TGGT1_215360, Transmembrane protein in Toxoplasma gondii

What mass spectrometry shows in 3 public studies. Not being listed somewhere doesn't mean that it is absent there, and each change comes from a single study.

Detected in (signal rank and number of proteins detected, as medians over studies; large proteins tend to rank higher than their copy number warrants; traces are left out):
- cultured cells	#1700 of 2600 (1 study)
- tachyzoites	#3500 of 5300 (1 study)

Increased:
- iron depletion (deferoxamine) vs control, in Toxoplasma gondii GT1 tachyzoites purified from infected human foreskin fibroblast cultures: 1.7-fold (n=3)
- 1% oxygen vs 21% oxygen, in parasites with wild-type TgPRO, in Toxoplasma gondii tachyzoites (RH dKU80 background) complemented with TgPRO, grown in human fibroblasts and isolated: 1.5-fold (n=3)
- 1% oxygen vs 21% oxygen, in parasites with RNA-binding-deficient TgPRO mutant, in Toxoplasma gondii tachyzoites (RH dKU80 background) complemented with TgPRO, grown in human fibroblasts and isolated: 1.3-fold (n=3)